## 9,10-DiHODE

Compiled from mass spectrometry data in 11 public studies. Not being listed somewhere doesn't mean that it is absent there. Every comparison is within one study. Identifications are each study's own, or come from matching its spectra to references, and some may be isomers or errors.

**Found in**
- blood plasma (Homo sapiens)  4 studies
- corpus luteum (Bos taurus)  1 study
- umbilical cord blood plasma (Homo sapiens)  1 study
- bronchoalveolar lavage fluid (Macaca mulatta)  1 study
- blood plasma (Macaca mulatta)  1 study
- left lung (Macaca mulatta)  1 study
- right lung (Macaca mulatta)  1 study
- trachea (Macaca mulatta)  1 study
- adipose tissue (Mus musculus)  1 study
- blood plasma (Mus musculus)  1 study
- liver (Mus musculus)  1 study
- blood plasma (Ovis aries)  1 study
- adipose tissue (Ovis aries)  1 study

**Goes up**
- blood plasma of adult humans | NAFLD vs healthy control | 1.7× (n=18)

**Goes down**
- blood plasma of male C57BL/6N mice fed for 24 weeks | coconut oil high-fat diet vs chow diet | 4.8× (n=4)